## Sucrose synthase (LOC123412063), Hordeum vulgare

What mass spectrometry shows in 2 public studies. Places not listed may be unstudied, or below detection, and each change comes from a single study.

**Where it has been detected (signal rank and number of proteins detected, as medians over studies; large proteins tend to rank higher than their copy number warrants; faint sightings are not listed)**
- root tip | #51 of 3900 (1 study)
- fermented brewer's spent grain (Rhizopus arrhizus with Hordeum vulgare) | #100 of 240 (1 study)

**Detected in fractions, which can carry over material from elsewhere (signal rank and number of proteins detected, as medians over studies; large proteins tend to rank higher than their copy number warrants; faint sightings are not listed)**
- root tip, chromosome-depleted fraction | #14 of 4200 (1 study)
- root tip, chromosomes | #54 of 3400 (1 study)
- fermented brewer's spent grain extract, acid-precipitated protein product (Rhizopus arrhizus with Hordeum vulgare) | #12 of 140 (1 study)